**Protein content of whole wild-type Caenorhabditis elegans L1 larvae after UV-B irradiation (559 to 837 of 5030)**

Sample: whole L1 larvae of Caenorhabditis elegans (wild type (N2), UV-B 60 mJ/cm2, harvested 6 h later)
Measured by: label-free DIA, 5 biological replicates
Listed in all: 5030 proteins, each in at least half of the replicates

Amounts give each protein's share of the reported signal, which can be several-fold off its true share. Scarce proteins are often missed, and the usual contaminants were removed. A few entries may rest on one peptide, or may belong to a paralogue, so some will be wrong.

LSM Sm-like protein (lsm-8): 0.031%; Aspergillus NUclear Division related (nud-1): 0.031%; Anion exchange protein (abts-1): 0.031%; ASpartyl Protease (asp-5): 0.031%; SaPosin-like Protein family (spp-23): 0.031%; Muscleblind-like protein (mbl-1): 0.03%; PLaSTin (Actin bundling protein) homolog (plst-1): 0.03%; Suppressor of presenilin-2 (spr-2): 0.03%; Galectin (lec-4): 0.03%; tRNA (guanine-N(7)-)-methyltransferase non-catalytic subunit (wdr-4): 0.03%; RAB family (rab-7): 0.03%; Heat Shock Protein (hsp-12.1): 0.03%; Eukaryotic Release FActor homolog (erfa-3): 0.03%; Uncharacterized protein (CELE_R13H4.2): 0.03%; Aminomethyltransferase folate-binding domain-containing protein (CELE_F39H2.3): 0.03%; Uncharacterized protein (CELE_R05A10.1): 0.03%; Hypoxanthine PhosphoRibosylTransferase homolog (hprt-1): 0.03%; NADH dehydrogenase [ubiquinone] 1 beta subcomplex subunit 3 (C18E9.4): 0.03%; Transmembrane protein 65 (tag-321): 0.03%; Secreted protein (CELE_F19C7.1): 0.03%; Phospholipid-transporting ATPase (tat-4): 0.03%; Uncharacterized protein (CELE_T09B4.5): 0.03%; PUA domain-containing protein (C11D2.7): 0.029%; C-type LECtin (clec-265): 0.029%; ALP/Enigma encoding (alp-1): 0.029%.
Uncharacterized protein (C48E7.1): 0.029%; NCK (Non-Catalytic region of tyrosine Kinase) adaptor protein family (nck-1): 0.029%; Proteasome activator complex subunit 3 (CELE_Y66D12A.9): 0.029%; ShKT domain-containing protein (C14C6.2): 0.029%; Microtubule-Associated Protein Homolog (maph-1.2): 0.029%; Cysteinyl Amino-acyl tRNA Synthetase (cars-1): 0.029%; 2-oxoisovalerate dehydrogenase subunit alpha, mitochondrial (bckd-1A): 0.029%; Cytochrome C Oxidase (cco-1): 0.029%; Host cell factor homolog hcf-1 (hcf-1): 0.029%; Eukaryotic Initiation Factor (eif-1): 0.029%; TOM1-like protein 2 (C07A12.7): 0.029%; NADH dehydrogenase [ubiquinone] 1 alpha subcomplex subunit 13 (C34B2.8): 0.029%; NADH-cytochrome b5 reductase (hpo-19): 0.029%; cysteine desulfurase (B0205.6): 0.029%; CTP synthase (ctps-1): 0.029%; NADH dehydrogenase [ubiquinone] 1 alpha subcomplex subunit 9, mitochondrial (CELE_Y53G8AL.2): 0.029%; Mab-21 domain-containing protein (C17H12.2): 0.029%; TransThyretin-Related family domain (ttr-24): 0.029%; Glutaredoxin 3 (glrx-3): 0.028%; Uncharacterized protein (C46G7.2): 0.028%; Branched Chain Keto acid Dehydrogenase e1 (E1) subunit (bckd-1b): 0.028%; Nuclear Pore complex Protein (npp-7): 0.028%; VWFA domain-containing protein (CELE_K06A9.1): 0.028%; Tumorous Enhancer of Glp-1(Gf) (teg-4): 0.028%; Nuclear Pore complex Protein (npp-16): 0.028%.
Mortality factor related protein 1 (mrg-1): 0.028%; Doublecortin domain-containing protein (C56E6.4): 0.028%; K Homology domain-containing protein (CELE_ZK418.9): 0.028%; Malate dehydrogenase (CELE_VF13D12L.3): 0.028%; ShKT domain-containing protein (CELE_Y39G8B.9): 0.028%; TransCription Elongation Regulator homolog (tcer-1): 0.028%; Protein unc-33 (unc-33): 0.028%; Peptidylprolyl isomerase (fkb-5): 0.028%; ShKT domain-containing protein (C14C6.5): 0.028%; Ubiquinol-Cytochrome c oxidoReductase complex (ucr-2.2): 0.028%; ADP-Ribosylation Factor related (arf-3): 0.028%; CCAR1 homolog (ccar-1): 0.028%; RRM domain-containing protein (CELE_R09B3.2): 0.028%; F-box A protein (fbxa-153): 0.027%; Ras-related protein Rab-2 (unc-108): 0.027%; TransThyretin-Related family domain (ttr-30): 0.027%; Proteasome Regulatory Particle, Non-ATPase-like (rpn-1): 0.027%; Fatty Acid CoA Synthetase family (acs-13): 0.027%; SET domain-containing protein (CELE_Y77E11A.7): 0.027%; PH domain-containing protein (C25F9.11): 0.027%; Cytosolic purine 5'-nucleotidase (CELE_Y71H10B.1): 0.027%; ShKT domain-containing protein (CELE_F01D5.1): 0.027%; Nucleolin homolog 1 (nucl-1): 0.027%; CKA And Striatin Homolog (cash-1): 0.027%; Uncharacterized protein (CELE_F40A3.6): 0.027%.
EKC/KEOPS complex subunit TPRKB (CELE_W03F8.4): 0.027%; Plasma membrane proteolipid 3 (CELE_T23B3.2): 0.027%; Nicotinamide Nucleotide Transhydrogenase (nnt-1): 0.027%; DeHydrogenases, Short chain (dhs-9): 0.027%; High mobility group protein hmg-12 (hmg-12): 0.027%; Phenylalanyl Amino-acyl tRNA Synthetase (fars-1): 0.027%; Mitochondrial Ribosomal Protein, Small (mrps-28): 0.027%; GOLD domain-containing protein (CELE_F47G9.1): 0.027%; NADH dehydrogenase [ubiquinone] 1 alpha subcomplex subunit 4 (CELE_Y11D7A.10): 0.027%; Laminin subunit alpha lam-3 (lam-3): 0.027%; Serine--pyruvate aminotransferase (agxt-1): 0.027%; Probable ATP-citrate synthase (acly-1): 0.027%; Thioredoxin domain-containing protein 17 (CELE_Y71H2AR.1): 0.027%; Fatty Acid/Retinol binding protein (far-7): 0.027%; DUF19 domain-containing protein (CELE_Y34B4A.6): 0.027%; Dauer Up-Regulated (dur-1): 0.026%; ThioredoXin-Like (txl-1): 0.026%; RAL (Ras-related GTPase) homolog (ral-1): 0.026%; Carboxylesterase type B domain-containing protein (C01B10.10): 0.026%; Wrapper/Rega-1/Klingon homolog (wrk-1): 0.026%; Infection Response protein (irg-4): 0.026%; NADH dehydrogenase [ubiquinone] 1 beta subcomplex subunit 11, mitochondrial (CELE_F42G8.10): 0.026%; Spectrin beta chain (CELE_M116.5): 0.026%; TransThyretin-Related family domain (ttr-59): 0.026%; DeHydrogenases, Short chain (dhs-6): 0.026%.
Splicing Factor ThreeB (3b) Subunit homolog (sftb-2): 0.026%; BTB domain-containing protein (CELE_F46G10.1): 0.026%; ERGIC-53-like protein (ile-1): 0.026%; MLP/CRP family (Muscle LIM Protein/Cysteine-rich Protein) (mlp-1): 0.026%; Serine Rich Adhesion Protein-like (srap-1): 0.026%; ABC transporter, class F (abcf-1): 0.026%; Protein Kinase N (PKN) homolog (pkn-1): 0.026%; Uncharacterized protein (CELE_K03B8.6): 0.026%; DeHydrogenases, Short chain (CELE_F20G2.1): 0.026%; EPsiN (Endocytic protein) homolog (epn-1): 0.026%; Thioredoxin domain-containing protein (CELE_Y57A10A.23): 0.026%; U5 small nuclear ribonucleoprotein 40 kDa protein (CELE_F08G12.2): 0.026%; SCP-Like extracellular protein (scl-2): 0.025%; Aminoacylase (C06A6.4): 0.025%; Prion-like-(Q/N-rich)-domain-bearing protein (pqn-22): 0.025%; DUF3456 domain-containing protein (CELE_F01F1.15): 0.025%; Cell Division Cycle related (cdc-37): 0.025%; Ferritin (ftn-2): 0.025%; Neuropeptide-Like Protein (C45B2.2): 0.025%; Ribosomal protein L37 (CELE_W01D2.1): 0.025%; Uncharacterized protein (nsf-1): 0.025%; Yeast PRP (Splicing factor) related (prp-17): 0.025%; RNA Polymerase I/III (A/C) shared subunit (rpac-40): 0.025%; CYTH domain-containing protein (CELE_F35D11.4): 0.025%; SNAP (Soluble NSF Attachment Protein) homolog (snap-1): 0.025%.
Glycine cleavage system P protein (gldc-1): 0.025%; Probable arginine--tRNA ligase, cytoplasmic (rars-1): 0.025%; ELongin C (elc-1): 0.025%; Dynein heavy chain, cytoplasmic (dhc-1): 0.025%; Glutathione synthetase (gss-1): 0.025%; Fungal lipase-type domain-containing protein (CELE_F28H7.3): 0.025%; Replication Protein A homolog (rpa-2): 0.025%; C-type LECtin (clec-72): 0.025%; BPTI/Kunitz inhibitor domain-containing protein (CELE_T01D1.3): 0.025%; Uncharacterized protein (CELE_ZK1058.9): 0.025%; LSM Sm-like protein (lsm-6): 0.025%; Enhancer of AKt-1 null (eak-7): 0.025%; V-type proton ATPase subunit B 1 (vha-12): 0.024%; Ribosomal L1 domain-containing protein (CELE_F53F4.11): 0.024%; Pre-mRNA-splicing factor Syf1/CRNKL1-like C-terminal HAT-repeats domain-containing protein (CELE_M03F8.3): 0.024%; ethanolamine-phosphate cytidylyltransferase (CELE_Y37E3.11): 0.024%; V-type proton ATPase 116 kDa subunit a 2 (vha-5): 0.024%; Yeast Enhancer of DeCapping homolog (edc-3): 0.024%; Prion-like-(Q/N-rich)-domain-bearing protein (pqn-83): 0.024%; LIM and SH3 domain protein F42H10.3 (CELE_F42H10.3): 0.024%; ALG-1 INteracting protein (ain-1): 0.024%; Aspartyl aminopeptidase (dnpp-1): 0.024%; Pyruvate carboxylase 1 (pyc-1): 0.024%; INSOmniac (Drosophila sleep affecting) homolog (inso-1): 0.024%; Glutathione S-Transferase (gst-13): 0.024%.
Tyrosine--tRNA ligase (yars-1): 0.024%; Peptidyl-prolyl cis-trans isomerase (pinn-1): 0.024%; Cleavage Factor IM (CFIm) homolog (cfim-2): 0.024%; Prion-like-(Q/N-rich)-domain-bearing protein (pqn-24): 0.024%; Enoyl-CoA Hydratase (ech-4): 0.024%; Protein Skeletor (CELE_F20D1.3): 0.024%; THO complex subunit 5 (CELE_Y32H12A.2): 0.024%; Methyltransferase domain-containing protein (CELE_R08E5.3): 0.024%; Cytochrome c oxidase polypeptide VIIc (CELE_F26E4.6): 0.024%; TropoNin T (tnt-3): 0.024%; glutamate synthase (NADH) (CELE_W07E11.1): 0.024%; AMPK1_CBM domain-containing protein (CELE_F46H5.7): 0.024%; DeHydrogenases, Short chain (CELE_Y47G6A.21): 0.023%; Fatty Acid CoA Synthetase family (acs-4): 0.023%; Retinoid-inducible serine carboxypeptidase (CELE_Y32F6A.5): 0.023%; 3-hydroxyisobutyryl-CoA hydrolase, mitochondrial (hach-1): 0.023%; Uncharacterized integrin beta-like protein C05D9.3 (C05D9.3): 0.023%; Chromatin target of PRMT1 protein C-terminal domain-containing protein (CELE_Y92H12BR.2): 0.023%; Coronin-7 (pod-1): 0.023%; EHS-1 (ehs-1): 0.023%; DUF38 domain-containing protein (CELE_F10A3.17): 0.023%; Mitochondrial Ribosomal Protein, Small (mrps-26): 0.023%; Ubiquitin carboxyl-terminal hydrolase (math-33): 0.023%; DUF148 domain-containing protein (CELE_K02F3.9): 0.023%; Glutathione S-Transferase (gst-27): 0.023%.
TRanslocon-Associated Protein (trap-3): 0.023%; CUB-like domain-containing protein (CELE_F35E12.6): 0.023%; NADAR domain-containing protein (C08E8.4): 0.023%; C-type LECtin (clec-4): 0.023%; UDP-glucuronosyltransferase (ugt-26): 0.023%; Uncharacterized protein (oxy-5): 0.023%; SH3 domain-containing protein (CELE_F49E2.2): 0.023%; Annexin (nex-3): 0.023%; Polyadenylate-binding protein (pab-2): 0.023%; Piezo-type mechanosensitive ion channel component 1 (pezo-1): 0.023%; NLE domain-containing protein (CELE_W07E6.2): 0.023%; Ubiquinol-Cytochrome c oxidoReductase complex (ucr-2.3): 0.023%; HnRNP F homolog (hrpf-2): 0.023%; TransThyretin-Related family domain (ttr-51): 0.022%; Isocitrate dehydrogenase (idh-2): 0.022%; CCAAT/enhancer-binding protein homolog 1 (cebp-1): 0.022%; HAlF transporter (PGP related) (haf-4): 0.022%; Stomatin-like protein stl-1 (stl-1): 0.022%; Pharyngeal MARGginal cell marker (marg-1): 0.022%; Nuclear RNA export factor 1 (nxf-1): 0.022%; Nuclear Pore complex Protein (npp-12): 0.022%; RRM domain-containing protein (CELE_Y55F3AM.3): 0.022%; DNaJ domain (Prokaryotic heat shock protein) (dnj-13): 0.022%; SPARC (ost-1): 0.022%; LIN-24 (Twenty-four) Like (lntl-1): 0.022%.
Aldehyde dehydrogenase (alh-4): 0.022%; F-box domain-containing protein (CELE_T26E3.5): 0.022%; EXPOrtin (Nuclear export receptor) (xpo-1): 0.022%; Uncharacterized protein (CELE_W04C9.4): 0.022%; GCN (Yeast General Control Nondrepressible) homolog (gcn-1): 0.022%; ACid Phosphatase family (acp-6): 0.022%; NADH dehydrogenase [ubiquinone] 1 beta subcomplex subunit 8, mitochondrial (CELE_Y51H1A.3): 0.022%; Heat Shock Protein (hsp-75): 0.022%; SR protein related (rsr-1): 0.022%; Sorbin and SH3 domain-containing protein 1 homolog (sorb-1): 0.021%; Uncharacterized protein (C10B5.3): 0.021%; Protein kinase domain-containing protein (CELE_F52B5.2): 0.021%; High Incidence of Males (Increased X chromosome loss) (him-4): 0.021%; IBR domain-containing protein (CELE_Y58A7A.3): 0.021%; rRNA biogenesis protein RRP5 (let-716): 0.021%; Calcium-transporting ATPase (mca-2): 0.021%; DreBriN 1/DreBriN-like (Where Drebrin is from Developmentally REgulated BRaIN protein) family homolog (dbn-1): 0.021%; MIR domain-containing protein (CELE_R12E2.13): 0.021%; Tryptophanyl(W) Amino-acyl tRNA Synthetase (wars-1): 0.021%; AdaPtin, Small chain (Clathrin associated complex) (aps-2): 0.021%; LiPid Depleted (lpd-8): 0.021%; Nuclear Pore complex Protein (npp-1): 0.021%; Acid Alpha Glucosidase Relate (aagr-2): 0.021%; Uncharacterized protein R102.4 (R102.4): 0.021%; Peptidase M20 dimerisation domain-containing protein (CELE_Y71H2AM.11): 0.021%.
Cleavage and Polyadenylation Factor (cpf-2): 0.021%; MonoCarboxylate Transporter family (mct-3): 0.021%; TIA-1/TIAL RNA binding protein homolog (tiar-2): 0.021%; Glutathione S-Transferase (gst-15): 0.021%; CPN-1 (cpn-1): 0.021%; Patterned Expression Site (pes-7): 0.021%; CRE-UNC-96 protein (unc-96): 0.021%; Doa4-Independent Degradation, homologous to yeast Did2 (did-2): 0.021%; NTF2-related export protein (nxt-1): 0.021%; Putative ribosomal protein S6 kinase alpha-2 (rskn-2): 0.021%; LETM1 (Leucine zipper, EF-hand, TransMembrane mitochondrial protein) homolog (letm-1): 0.021%; Ubiquitin fusion degradation protein 1 homolog (ufd-1): 0.021%; Coiled-coil domain-containing protein (CELE_Y73E7A.1): 0.021%; CCR (Yeast CCR4/NOT complex component) homolog (ccr-4): 0.021%; ITSN (Intersectin) family (itsn-1): 0.021%; ABHydrolase Domain containing homolog (abhd-11.2): 0.021%; Related to yeast Vacuolar Protein Sorting factor (vps-32.1): 0.021%; SHSP domain-containing protein (CELE_ZK1128.7): 0.021%; Splicing factor 45 (CELE_F58B3.7): 0.021%; Protein transport protein Sec61 subunit beta (CELE_Y38F2AR.9): 0.021%; EF-hand domain-containing protein (CELE_M04F3.4): 0.021%; cAMP-dependent protein kinase catalytic subunit (kin-1): 0.021%; UNC-45 (unc-45): 0.021%; CathePsin Z (cpz-2): 0.021%; Galectin (lec-11): 0.02%.
Uncharacterized protein (CELE_T20B5.2): 0.02%; Phosphoglycolate phosphatase (CELE_F09C3.2): 0.02%; RAB family (rab-35): 0.02%; Protein phosphatase 2B regulatory subunit cnb-1 (cnb-1): 0.02%; Signal recognition particle 54 kDa protein (SRP54): 0.02%; Non-muscle MYosin (nmy-1): 0.02%; Intermediate Filament Organize (ifo-1): 0.02%; Small ribosomal subunit protein mS39 (let-630): 0.02%; Splicing Factor ThreeB (3b) Subunit homolog (sftb-1): 0.02%; Hypoxia up-regulated protein 1 (CELE_T14G8.3): 0.02%; PIP Kinase (ppk-2): 0.02%; Uncharacterized protein (CELE_F09B9.4): 0.02%; CHCH domain-containing protein (C24D10.6): 0.02%; START domain-containing protein (CELE_H35B03.1): 0.02%; 1,4-alpha-glucan branching enzyme (CELE_T04A8.7): 0.02%; COPA/B second beta-propeller domain-containing protein (CELE_E03H4.8): 0.02%; Worm AIF (Apoptosis inducing factor) Homolog (wah-1): 0.02%; Glutathione S-Transferase (gst-39): 0.02%; AGRin (Synaptic protein) homolog (agr-1): 0.02%; BED-type domain-containing protein (B0035.1): 0.02%; AIP1 (Actin Interacting Protein 1) Like (aipl-1): 0.02%; LiPid Depleted (lpd-9): 0.02%; C.Elegans Chromodomain protein (cec-5): 0.02%; ABC transporter, class F (abcf-3): 0.02%; DeHydrogenases, Short chain (dhs-18): 0.02%.
Pre-mRNA-splicing factor ATP-dependent RNA helicase ddx-15 (ddx-15): 0.02%; Uncharacterized protein (CELE_F45E1.2): 0.02%; Suppressor of ZYg-1 (szy-2): 0.02%; Calmodulin-binding transcription activator homolog 1 (camt-1): 0.02%.